**BCAL3178 – LysR family regulatory protein in Burkholderia cenocepacia [B4ECW9]**

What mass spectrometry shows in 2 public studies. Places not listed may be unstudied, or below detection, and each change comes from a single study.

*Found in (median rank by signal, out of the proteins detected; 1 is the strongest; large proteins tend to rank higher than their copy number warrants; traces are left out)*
• cultured cells  no. 250 of 2200 (2 studies, 210 to 290)

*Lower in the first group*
• Burkholderia cenocepacia K56-2 whole cells grown in LB; pglL deletion vs wild type: 1.8× (n=5)
• Burkholderia cenocepacia K56-2 whole cells grown in LB; OGC deletion vs wild type: 1.9× (n=5)
• Burkholderia cenocepacia K56-2 whole cells grown in LB; pglL and OGC double deletion vs wild type: 1.7× (n=5)